== Rhizobium favelukesii tig (Trigger factor) ==

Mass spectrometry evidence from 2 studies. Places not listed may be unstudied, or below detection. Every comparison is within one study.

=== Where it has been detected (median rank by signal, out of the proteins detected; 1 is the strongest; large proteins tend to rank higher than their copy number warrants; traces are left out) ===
cultured cells	rank 28 of 3300 (1 study)

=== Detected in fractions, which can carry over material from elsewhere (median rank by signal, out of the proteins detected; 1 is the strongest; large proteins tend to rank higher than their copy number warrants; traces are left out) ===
cultured cells, membranes	rank 56 of 2800 (1 study)
cultured cells, cytosol	rank 54 of 1800 (1 study)
cultured cells, culture medium	rank 110 of 1000 (1 study)